Title: Vitis vinifera VIT_06s0061g00460 (Lactoylglutathione lyase) [D7SND0]

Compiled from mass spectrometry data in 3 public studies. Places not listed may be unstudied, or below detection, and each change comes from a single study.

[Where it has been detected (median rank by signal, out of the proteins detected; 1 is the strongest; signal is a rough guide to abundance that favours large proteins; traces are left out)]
• leaf petiole (Vitis vinifera with Grapevine red blotch virus) — rank 430 of 4000 (1 study)
• leaf petiole — rank 460 of 3900 (1 study)
• berry skin (Vitis vinifera with Vitis labrusca) — rank 220 of 820 (1 study)
• berry skin — rank 380 of 1000 (1 study)
• berry skin (Vitis vinifera with Vitis berlandieri with Vitis riparia) — rank 440 of 1000 (1 study)
• leaf — rank 990 of 2900 (1 study)
• leaf (Vitis vinifera with Grapevine red blotch virus) — rank 1000 of 3000 (1 study)
• berry mesocarp — rank 820 of 1400 (1 study)
• young leaf (Vitis vinifera with Grapevine red blotch virus) — rank 1400 of 2400 (1 study)
• young leaf — rank 1500 of 2400 (1 study)

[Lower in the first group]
• veraison vs pre-veraison — berry mesocarp of Niagara Rosada grapevine — 2.4× (n=3)
• post-veraison vs pre-veraison — berry mesocarp of Niagara Rosada grapevine — 2× (n=3)